== LOC112530959 STAT_int domain-containing protein, Gallus gallus ==

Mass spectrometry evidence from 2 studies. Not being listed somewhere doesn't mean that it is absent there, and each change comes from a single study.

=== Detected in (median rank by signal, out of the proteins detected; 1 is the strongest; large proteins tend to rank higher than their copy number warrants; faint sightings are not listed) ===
bursa of Fabricius (Gallus gallus with Reticuloendotheliosis virus): no. 2800 of 5600 (1 study)

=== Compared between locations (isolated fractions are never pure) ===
Gallus gallus embryo cells; migrasomes (collagen) vs cell body: 1.3-fold lower (n=3)
Gallus gallus embryo cells; migrasomes (trypsin) vs cell body: 1.8-fold lower (n=2)